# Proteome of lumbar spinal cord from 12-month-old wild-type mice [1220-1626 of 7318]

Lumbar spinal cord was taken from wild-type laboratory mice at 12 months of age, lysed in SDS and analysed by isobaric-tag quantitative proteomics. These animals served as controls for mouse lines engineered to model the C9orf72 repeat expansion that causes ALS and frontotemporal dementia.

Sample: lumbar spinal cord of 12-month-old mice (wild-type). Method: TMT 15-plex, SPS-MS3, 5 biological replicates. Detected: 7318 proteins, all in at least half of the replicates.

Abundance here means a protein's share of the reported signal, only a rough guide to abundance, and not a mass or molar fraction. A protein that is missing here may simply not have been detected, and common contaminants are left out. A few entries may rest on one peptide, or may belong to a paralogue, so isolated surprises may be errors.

gene name,description,amount (ppm)
Gna11,Guanine nucleotide-binding protein subunit alpha-11,120
Praf2,PRA1 family protein 2,120
Mat2a,S-adenosylmethionine synthase isoform type-2,120
Pea15,Astrocytic phosphoprotein PEA-15,120
Czib,CXXC motif containing zinc binding protein,120
Gart,Trifunctional purine biosynthetic protein adenosine-3,120
Eif4b,Eukaryotic translation initiation factor 4B,120
Psmd6,26S proteasome non-ATPase regulatory subunit 6,120
Abhd12,Lysophosphatidylserine lipase ABHD12,120
Por,NADPH--cytochrome P450 reductase,120
Capn1,Calpain-1 catalytic subunit,120
Esyt1,Extended synaptotagmin-1,120
Rpl37a,Large ribosomal subunit protein eL43,120
Afg3l2,Mitochondrial inner membrane m-AAA protease component AFG3L2,120
Ppm1g,Protein phosphatase 1G,120
Sgpp1,Sphingosine-1-phosphate phosphatase 1,120
Them6,Protein THEM6,120
Fus,RNA-binding protein FUS,120
Fcsk,L-fucose kinase,120
Tmem30a,Cell cycle control protein 50A,120
Ehd1,EH domain-containing protein 1,120
Ncam2,Neural cell adhesion molecule 2,120
Rpl29,Large ribosomal subunit protein eL29,120
Kif1a,Kinesin-like protein KIF1A,120
Lrrc57,Leucine-rich repeat-containing protein 57,120
Prkar1a,cAMP-dependent protein kinase type I-alpha regulatory subunit,120
Pithd1,PITH domain-containing protein 1,120
Ube4b,Ubiquitin conjugation factor E4 B,120
Itgb4,Integrin beta-4,120
Prkcsh,Glucosidase 2 subunit beta,120
Spart,Spartin,120
Atox1,Copper transport protein ATOX1,120
Psme1,Proteasome activator complex subunit 1,120
Ppp3cb,Serine/threonine-protein phosphatase 2B catalytic subunit beta isoform,120
Iscu,Iron-sulfur cluster assembly enzyme ISCU,120
Rpl17,Large ribosomal subunit protein uL22,120
Gsk3b,Glycogen synthase kinase-3 beta,120
Tars1,"Threonine--tRNA ligase 1, cytoplasmic",120
Ctnna2,Catenin alpha-2,120
Psmb7,Proteasome subunit beta type-7,120
Srsf1,Serine/arginine-rich splicing factor 1,120
Sirpa,Tyrosine-protein phosphatase non-receptor type substrate 1,120
Snd1,Staphylococcal nuclease domain-containing protein 1,120
Psmb2,Proteasome subunit beta type-2,120
Pgm3,Phosphoacetylglucosamine mutase,120
Prxl2b,Prostamide/prostaglandin F synthase,120
Alcam,CD166 antigen,120
Glra1,Glycine receptor subunit alpha-1,120
Nrcam,Neuronal cell adhesion molecule,120
Serpina1e,Alpha-1-antitrypsin 1-5,120
Sms,Spermine synthase,120
Ndufb1,NADH dehydrogenase [ubiquinone] 1 beta subcomplex subunit 1,110
Rars1,"Arginine--tRNA ligase, cytoplasmic",110
Hint3,Adenosine 5'-monophosphoramidase HINT3,110
Rock2,Rho-associated protein kinase 2,110
Fmn2,Formin-2,110
Chgb,Secretogranin-1,110
Psmd11,26S proteasome non-ATPase regulatory subunit 11,110
Myef2,Myelin expression factor 2,110
Nova2,RNA-binding protein Nova-2,110
Slc38a3,Sodium-coupled neutral amino acid transporter 3,110
Cacybp,Calcyclin-binding protein,110
Acy1,Aminoacylase-1,110
Cast,Calpastatin,110
Carhsp1,Calcium-regulated heat stable protein 1,110
Hdgfl3,Hepatoma-derived growth factor-related protein 3,110
Pdcd10,Programmed cell death protein 10,110
Cplx2,Complexin-2,110
Uba5,Ubiquitin-like modifier-activating enzyme 5,110
Iars2,"Isoleucine--tRNA ligase, mitochondrial",110
Pepd,Xaa-Pro dipeptidase,110
Nckipsd,NCK-interacting protein with SH3 domain,110
Lgi2,Leucine-rich repeat LGI family member 2,110
Tsn,Translin,110
Arpc5l,Actin-related protein 2/3 complex subunit 5-like protein,110
Kctd8,BTB/POZ domain-containing protein KCTD8,110
Snrnp70,U1 small nuclear ribonucleoprotein 70 kDa,110
Rab8b,Ras-related protein Rab-8B,110
Rab31,Ras-related protein Rab-31,110
Arpc3,Actin-related protein 2/3 complex subunit 3,110
Snap47,Synaptosomal-associated protein 47,110
Lancl2,LanC-like protein 2,110
Rps24,Small ribosomal subunit protein eS24,110
Ado,2-aminoethanethiol dioxygenase,110
Tpd52,Tumor protein D52,110
Hdlbp,Vigilin,110
Mtnd5,NADH-ubiquinone oxidoreductase chain 5,110
Habp4,Intracellular hyaluronan-binding protein 4,110
Rpl27,Large ribosomal subunit protein eL27,110
Vps26b,Vacuolar protein sorting-associated protein 26B,110
Ykt6,Synaptobrevin homolog YKT6,110
Cpm,Carboxypeptidase M,110
Snrpb,Small nuclear ribonucleoprotein-associated protein B,110
Csde1,Cold shock domain-containing protein E1,110
Cacna2d1,Voltage-dependent calcium channel subunit alpha-2/delta-1,110
Pip4k2b,Phosphatidylinositol 5-phosphate 4-kinase type-2 beta,110
Ppm1a,Protein phosphatase 1A,110
Slc6a1,Sodium- and chloride-dependent GABA transporter 1,110
Atcay,Caytaxin,110
Cnn2,Calponin-2,110
Psmd8,26S proteasome non-ATPase regulatory subunit 8,110
Psmc1,26S proteasome regulatory subunit 4,110
Adam10,Disintegrin and metalloproteinase domain-containing protein 10,110
Pfdn6,Prefoldin subunit 6,110
Txnrd1,"Thioredoxin reductase 1, cytoplasmic",110
Fxyd1,Phospholemman,110
Cstpp1,Centriolar satellite-associated tubulin polyglutamylase complex regulator 1,110
Rab2b,Ras-related protein Rab-2B,110
Mpc2,Mitochondrial pyruvate carrier 2,110
Pcbp2,Poly(rC)-binding protein 2,110
Arl6ip5,PRA1 family protein 3,110
Gphn,Gephyrin,110
Ntm,Neurotrimin,110
Atp6v1g1,V-type proton ATPase subunit G 1,110
Akr1b8,Aldose reductase-related protein 2,110
Fis1,Mitochondrial fission 1 protein,110
Rab21,Ras-related protein Rab-21,110
Tomm34,Mitochondrial import receptor subunit TOM34,110
Traf3,TNF receptor-associated factor 3,110
Ralb,Ras-related protein Ral-B,110
Arpc5,Actin-related protein 2/3 complex subunit 5,110
Srm,Spermidine synthase,110
Cmtm5,CKLF-like MARVEL transmembrane domain-containing protein 5,110
Stxbp3,Syntaxin-binding protein 3,110
Arhgap1,Rho GTPase-activating protein 1,110
Bcam,Basal cell adhesion molecule,110
Pde1b,"Dual specificity calcium/calmodulin-dependent 3',5'-cyclic nucleotide phosphodiesterase 1B",110
Micos13,MICOS complex subunit MIC13,110
Col4a2,Collagen alpha-2(IV) chain,110
Sv2b,Synaptic vesicle glycoprotein 2B,110
Plcl1,Inactive phospholipase C-like protein 1,110
Cpe,Carboxypeptidase E,110
Lonp1,"Lon protease homolog, mitochondrial",110
Ppt1,Palmitoyl-protein thioesterase 1,110
Tmx3,Protein disulfide-isomerase TMX3,110
Epdr1,Mammalian ependymin-related protein 1,110
Capn5,Calpain-5,110
Gspt1,Eukaryotic peptide chain release factor GTP-binding subunit ERF3A,110
Osbpl1a,Oxysterol-binding protein-related protein 1,100
Cpt1a,"Carnitine O-palmitoyltransferase 1, liver isoform",100
Dlg4,Disks large homolog 4,100
Scrn3,Secernin-3,100
Rpl10,Large ribosomal subunit protein uL16,100
Ccdc6,Coiled-coil domain-containing protein 6,100
Gaa,Lysosomal alpha-glucosidase,100
Picalm,Phosphatidylinositol-binding clathrin assembly protein,100
Cnrip1,CB1 cannabinoid receptor-interacting protein 1,100
Rap1b,Ras-related protein Rap-1b,100
Rpl30,Large ribosomal subunit protein eL30,100
Pdcd5,Programmed cell death protein 5,100
Tmed10,Transmembrane emp24 domain-containing protein 10,100
Ggt1,Glutathione hydrolase 1 proenzyme,100
Cask,Peripheral plasma membrane protein CASK,100
Ensa,Alpha-endosulfine,100
Mcu,"Calcium uniporter protein, mitochondrial",100
Pcyt2,Ethanolamine-phosphate cytidylyltransferase,100
Vbp1,Prefoldin subunit 3,100
Col1a1,Collagen alpha-1(I) chain,100
Vars1,Valine--tRNA ligase,100
Psmd1,26S proteasome non-ATPase regulatory subunit 1,100
Rps15a,Small ribosomal subunit protein uS8,100
Oat,"Ornithine aminotransferase, mitochondrial",100
Cnn3,Calponin-3,100
Zc2hc1a,Zinc finger C2HC domain-containing protein 1A,100
Strap,Serine-threonine kinase receptor-associated protein,100
Dip2b,Disco-interacting protein 2 homolog B,100
Hnrnpdl,Heterogeneous nuclear ribonucleoprotein D-like,100
FAM120A,Constitutive coactivator of PPAR-gamma-like protein 1,100
Fbn1,Fibrillin-1,100
Slc24a2,Sodium/potassium/calcium exchanger 2,100
Gnpda2,Glucosamine-6-phosphate deaminase 2,100
Isyna1,Inositol-3-phosphate synthase 1,100
Nadk2,"NAD kinase 2, mitochondrial",100
Hspa2,Heat shock-related 70 kDa protein 2,100
Stx12,Syntaxin-12,100
Ftl1,Ferritin light chain 1,100
Scamp4,Secretory carrier-associated membrane protein 4,100
Appl1,DCC-interacting protein 13-alpha,100
Camkk1,Calcium/calmodulin-dependent protein kinase kinase 1,100
Psmc4,26S proteasome regulatory subunit 6B,100
Anxa3,Annexin A3,100
Pex5l,PEX5-related protein,100
Naca,"Nascent polypeptide-associated complex subunit alpha, muscle-specific form",100
Prrc2a,Protein PRRC2A,100
Hmgcs1,"Hydroxymethylglutaryl-CoA synthase, cytoplasmic",100
Nceh1,Neutral cholesterol ester hydrolase 1,100
Camkv,CaM kinase-like vesicle-associated protein,100
Tpp2,Tripeptidyl-peptidase 2,99
Elob,Elongin-B,99
Arl6ip1,ADP-ribosylation factor-like protein 6-interacting protein 1,99
Slc1a3,Excitatory amino acid transporter 1,99
Hpca,Neuron-specific calcium-binding protein hippocalcin,99
Selenbp1,Methanethiol oxidase,99
Mpst,3-mercaptopyruvate sulfurtransferase,99
Sgip1,SH3-containing GRB2-like protein 3-interacting protein 1,98
Clip2,CAP-Gly domain-containing linker protein 2,98
C1qbp,"Complement component 1 Q subcomponent-binding protein, mitochondrial",98
Gpd1l,Glycerol-3-phosphate dehydrogenase 1-like protein,98
Rogdi,Protein rogdi homolog,98
Hacd2,Very-long-chain (3R)-3-hydroxyacyl-CoA dehydratase 2,98
Ly6e,Lymphocyte antigen 6E,98
Gabarapl1,Gamma-aminobutyric acid receptor-associated protein-like 1,98
Ist1,IST1 homolog,98
Nf1,Neurofibromin,98
Nagk,N-acetyl-D-glucosamine kinase,97
Uba2,SUMO-activating enzyme subunit 2,97
Paip1,Polyadenylate-binding protein-interacting protein 1,97
Impact,Protein IMPACT,96
Pclo,Protein piccolo,96
Sec22b,Vesicle-trafficking protein SEC22b,96
Ipo7,Importin-7,96
Atl1,Atlastin-1,96
Acadsb,"Short/branched chain specific acyl-CoA dehydrogenase, mitochondrial",96
Agpat4,1-acyl-sn-glycerol-3-phosphate acyltransferase delta,96
Hibch,"3-hydroxyisobutyryl-CoA hydrolase, mitochondrial",96
Sugt1,Protein SGT1 homolog,96
Agk,"Acylglycerol kinase, mitochondrial",96
Mtmr9,Myotubularin-related protein 9,96
Scn4b,Sodium channel regulatory subunit beta-4,96
Guk1,Guanylate kinase,95
Rps12,Small ribosomal subunit protein eS12,95
Fundc2,FUN14 domain-containing protein 2,95
Btbd17,BTB/POZ domain-containing protein 17,95
Prep,Prolyl endopeptidase,95
Ociad1,OCIA domain-containing protein 1,95
Fkbp2,Peptidyl-prolyl cis-trans isomerase FKBP2,95
Gria1,Glutamate receptor 1,95
Fbxo41,F-box only protein 41,95
Oga,Protein O-GlcNAcase,95
Rab4b,Ras-related protein Rab-4B,95
Snrpg,Small nuclear ribonucleoprotein G,94
Trio,Triple functional domain protein,94
Abcb8,Mitochondrial potassium channel ATP-binding subunit,94
Ndufaf2,NADH dehydrogenase [ubiquinone] 1 alpha subcomplex assembly factor 2,94
Ube2l3,Ubiquitin-conjugating enzyme E2 L3,94
Hdac4,Histone deacetylase 4,94
Lin7c,Protein lin-7 homolog C,94
Gnai3,Guanine nucleotide-binding protein G(i) subunit alpha-3,93
Psmd5,26S proteasome non-ATPase regulatory subunit 5,93
Elp1,Elongator complex protein 1,93
Dmtn,Dematin,93
Pcp4l1,Purkinje cell protein 4-like protein 1,93
Eprs1,Bifunctional glutamate/proline--tRNA ligase,93
Mpi,Mannose-6-phosphate isomerase,93
Ttll12,Tubulin--tyrosine ligase-like protein 12,93
Hccs,Holocytochrome c-type synthase,93
Stx7,Syntaxin-7,93
Wbp2,WW domain-binding protein 2,93
Mecr,"Enoyl-[acyl-carrier-protein] reductase, mitochondrial",93
Pdia4,Protein disulfide-isomerase A4,93
Prpf19,Pre-mRNA-processing factor 19,92
Huwe1,E3 ubiquitin-protein ligase HUWE1,92
Rasgrf1,Ras-specific guanine nucleotide-releasing factor 1,92
Grk2,Beta-adrenergic receptor kinase 1,92
Ptprd,Receptor-type tyrosine-protein phosphatase delta,92
Emc6,ER membrane protein complex subunit 6,92
Map1lc3b,Microtubule-associated protein 1 light chain 3 beta,92
Ppp2r5e,Serine/threonine-protein phosphatase 2A 56 kDa regulatory subunit epsilon isoform,92
Timm13,Mitochondrial import inner membrane translocase subunit Tim13,92
Hnrnpul2,Heterogeneous nuclear ribonucleoprotein U-like protein 2,92
Ermp1,Endoplasmic reticulum metallopeptidase 1,92
Dpp3,Dipeptidyl peptidase 3,92
Ccdc92,Coiled-coil domain-containing protein 92,92
Rp2,Protein XRP2,91
Wnk1,Serine/threonine-protein kinase WNK1,91
Mpp3,MAGUK p55 subfamily member 3,91
Snx6,Sorting nexin-6,91
Pacsin2,Protein kinase C and casein kinase substrate in neurons protein 2,91
Camk1d,Calcium/calmodulin-dependent protein kinase type 1D,91
Synj2bp,Synaptojanin-2-binding protein,91
Coro2b,Coronin-2B,91
Akr7a2,Aflatoxin B1 aldehyde reductase member 2,91
S100b,Protein S100-B,91
Ddost,Dolichyl-diphosphooligosaccharide--protein glycosyltransferase 48 kDa subunit,91
Plpp3,Phospholipid phosphatase 3,91
Fxyd7,FXYD domain-containing ion transport regulator 7,91
Reep1,Receptor expression-enhancing protein 1,90
Snta1,Alpha-1-syntrophin,90
Syt11,Synaptotagmin-11,90
Chmp2a,Charged multivesicular body protein 2a,90
Apeh,Acylamino-acid-releasing enzyme,90
Dctn4,Dynactin subunit 4,90
Calb1,Calbindin,90
Naxd,ATP-dependent (S)-NAD(P)H-hydrate dehydratase,90
Erp44,Endoplasmic reticulum resident protein 44,90
Atg3,Ubiquitin-like-conjugating enzyme ATG3,90
Col1a2,Collagen alpha-2(I) chain,90
Cers2,Ceramide synthase 2,89
Hacd3,Very-long-chain (3R)-3-hydroxyacyl-CoA dehydratase 3,89
Kras,GTPase KRas,89
Msra,Mitochondrial peptide methionine sulfoxide reductase,89
Cenpv,Centromere protein V,89
Plcg1,"1-phosphatidylinositol 4,5-bisphosphate phosphodiesterase gamma-1",89
Fnbp1,Formin-binding protein 1,89
Carmil1,F-actin-uncapping protein LRRC16A,89
Gsto1,Glutathione S-transferase omega-1,88
Srsf7,Serine/arginine-rich splicing factor 7,88
Q8C3W1,Uncharacterized protein C1orf198 homolog,88
Cdh2,Cadherin-2,88
Fahd2a,"Oxaloacetate tautomerase Fahd2a, mitochondrial",88
Fermt2,Fermitin family homolog 2,88
Myo1b,Unconventional myosin-Ib,88
Sptb,"Spectrin beta chain, erythrocytic",88
Pkp4,Plakophilin-4,88
Ppm1f,Protein phosphatase 1F,88
Ica1,Islet cell autoantigen 1,88
Pdia6,Protein disulfide-isomerase A6,88
Eloc,Elongin-C,88
Mpp1,55 kDa erythrocyte membrane protein,88
Rock1,Rho-associated protein kinase 1,88
Smap2,Stromal membrane-associated protein 2,88
Rexo2,"Oligoribonuclease, mitochondrial",87
Gnaz,Guanine nucleotide-binding protein G(z) subunit alpha,87
Hnrnpab,Heterogeneous nuclear ribonucleoprotein A/B,87
Nrxn3,Neurexin-3,87
Ube4a,Ubiquitin conjugation factor E4 A,87
Nrxn1,Neurexin-1,87
Lamb1,Laminin subunit beta-1,87
Mtx2,Metaxin-2,87
Tbcd,Tubulin-specific chaperone D,87
Cyb5r1,NADH-cytochrome b5 reductase 1,87
Sbds,Ribosome maturation protein SBDS,87
Syncrip,Heterogeneous nuclear ribonucleoprotein Q,86
Twf1,Twinfilin-1,86
Rgs6,Regulator of G-protein signaling 6,86
Exog,"Nuclease EXOG, mitochondrial",86
Gabarapl2,Gamma-aminobutyric acid receptor-associated protein-like 2,86
S100a1,Protein S100-A1,86
Gcsh,"Glycine cleavage system H protein, mitochondrial",85
Lrpprc,"Leucine-rich PPR motif-containing protein, mitochondrial",85
Metap2,Methionine aminopeptidase 2,85
Ca3,Carbonic anhydrase 3,85
Ca1,Carbonic anhydrase 1,85
Osbp,Oxysterol-binding protein 1,85
Gucy1b1,Guanylate cyclase soluble subunit beta-1,85
Nae1,NEDD8-activating enzyme E1 regulatory subunit,85
Tpm4,Tropomyosin alpha-4 chain,85
Kiaa0513,Uncharacterized protein KIAA0513,85
Srsf6,Serine/arginine-rich splicing factor 6,84
Tagln,Transgelin,84
Prkar2b,cAMP-dependent protein kinase type II-beta regulatory subunit,84
Eml2,Echinoderm microtubule-associated protein-like 2,84
Sar1a,Small COPII coat GTPase SAR1A,84
Coro6,Coronin-6,84
Fam136a,Protein FAM136A,84
Prmt1,Protein arginine N-methyltransferase 1,84
Entpd2,Ectonucleoside triphosphate diphosphohydrolase 2,84
Chordc1,Cysteine and histidine-rich domain-containing protein 1,84
Khsrp,Far upstream element-binding protein 2,84
Dlg2,Disks large homolog 2,83
Exoc6b,Exocyst complex component 6B,83
Psmc3,26S proteasome regulatory subunit 6A,83
Fmnl2,Formin-like protein 2,83
Ank3,Ankyrin-3,83
Thnsl1,Threonine synthase-like 1,83
Rpl37,Large ribosomal subunit protein eL37,83
Cse1l,Exportin-2,83
Nhlrc2,NHL repeat-containing protein 2,83
Ecpas,Proteasome adapter and scaffold protein ECM29,83
Dclk1,Serine/threonine-protein kinase DCLK1,83
Rnpep,Aminopeptidase B,83
Agfg1,Arf-GAP domain and FG repeat-containing protein 1,83
Cavin1,Caveolae-associated protein 1,82
Dnajb2,DnaJ homolog subfamily B member 2,82
Cad,Multifunctional protein CAD,82
Cygb,Cytoglobin,82
Macf1,"Microtubule-actin cross-linking factor 1, isoforms 1/2/3/4",82
Cryzl2,Quinone oxidoreductase-like protein 2,82
Lamp5,Lysosome-associated membrane glycoprotein 5,82
Flad1,FAD synthase,82
Dbt,"Lipoamide acyltransferase component of branched-chain alpha-keto acid dehydrogenase complex, mitochondrial",82
Ncald,Neurocalcin-delta,82
Mtnd4,NADH-ubiquinone oxidoreductase chain 4,82
Rap1gap,Rap1 GTPase-activating protein 1,82
Myo18a,Unconventional myosin-XVIIIa,82
Chl1,Neural cell adhesion molecule L1-like protein,82
Ube2z,Ubiquitin-conjugating enzyme E2 Z,82
Hp1bp3,Heterochromatin protein 1-binding protein 3,82
Mapk8ip3,C-Jun-amino-terminal kinase-interacting protein 3,82
Cpne1,Copine-1,81
Q91V76,Ester hydrolase C11orf54 homolog,81
Gatm,"Glycine amidinotransferase, mitochondrial",81
Lcp1,Plastin-2,81
Ppp1ca,Serine/threonine-protein phosphatase PP1-alpha catalytic subunit,81
Cadm1,Cell adhesion molecule 1,81
Synm,Synemin,81
Fech,"Ferrochelatase, mitochondrial",81
Micu1,"Calcium uptake protein 1, mitochondrial",81
Pdk2,"[Pyruvate dehydrogenase (acetyl-transferring)] kinase isozyme 2, mitochondrial",81
Eps15l1,Epidermal growth factor receptor substrate 15-like 1,80
Ogt,UDP-N-acetylglucosamine--peptide N-acetylglucosaminyltransferase 110 kDa subunit,80
Znfx1,NFX1-type zinc finger-containing protein 1,80
Bles03,UPF0696 protein C11orf68 homolog,80
Ube2k,Ubiquitin-conjugating enzyme E2 K,80
S100a6,Protein S100-A6,80
Copg1,Coatomer subunit gamma-1,80
Arhgap5,Rho GTPase-activating protein 5,80
Gtpbp1,GTP-binding protein 1,80
Wdr45b,WD repeat domain phosphoinositide-interacting protein 3,80
C1qc,Complement C1q subcomponent subunit C,80
Fkbp8,Peptidyl-prolyl cis-trans isomerase FKBP8,80
Arhgap44,Rho GTPase-activating protein 44,80
Akt1,RAC-alpha serine/threonine-protein kinase,79
Nqo2,Ribosyldihydronicotinamide dehydrogenase [quinone],79
Rpa2,Replication protein A 32 kDa subunit,79
Mcam,Cell surface glycoprotein MUC18,79
Ptgr3,Prostaglandin reductase-3,79